SEC23B (Protein transport protein SEC23), Chlorocebus sabaeus

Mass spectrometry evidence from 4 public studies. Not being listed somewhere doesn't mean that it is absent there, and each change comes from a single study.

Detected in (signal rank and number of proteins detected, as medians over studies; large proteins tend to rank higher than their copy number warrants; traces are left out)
  Vero E6 cells — no. 2200 of 5100 (2 studies, 880 to 3600)
  Vero E6 cells (Chlorocebus sabaeus with Severe acute respiratory syndrome coronavirus 2) — no. 2100 of 4400 (3 studies, 890 to 3600)
  COS-7 cells — no. 3800 of 7900 (1 study)